Title: Prefoldin subunit 2 (I79_014378) in Cricetulus griseus

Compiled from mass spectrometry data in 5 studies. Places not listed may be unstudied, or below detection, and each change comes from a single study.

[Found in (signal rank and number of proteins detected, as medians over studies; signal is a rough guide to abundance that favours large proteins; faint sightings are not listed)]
• CHO-K1 cells; rank 920 of 4400 (3 studies, 520 to 1200)
• CHO-K1GS cells; rank 2200 of 4700 (1 study)

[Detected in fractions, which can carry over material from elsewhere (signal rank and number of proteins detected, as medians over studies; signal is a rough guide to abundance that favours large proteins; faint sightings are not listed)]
• CHO cells, subcellular fractions pooled; rank 540 of 4600 (1 study)
• CHO cells, culture medium; rank 310 of 1400 (1 study)